## SCO3877, 6-phosphogluconate dehydrogenase in Streptomyces coelicolor

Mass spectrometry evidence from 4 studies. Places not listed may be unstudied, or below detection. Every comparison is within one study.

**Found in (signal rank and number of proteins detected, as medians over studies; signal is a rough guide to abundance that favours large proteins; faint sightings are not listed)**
cultured cells — #710 of 1900 (4 studies, 120 to 1300)

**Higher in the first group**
strain 2H1I vs wild type — Streptomyces coelicolor colonies grown on SFM agar — 3.6× (n=3)
strain 9H1A vs wild type — Streptomyces coelicolor colonies grown on SFM agar — 3.9× (n=3)

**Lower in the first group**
65 h vs 33 h after inoculation (after vs before phosphate depletion) — mycelium of Streptomyces coelicolor M1152 from batch fermentations — 1.7× (n=3)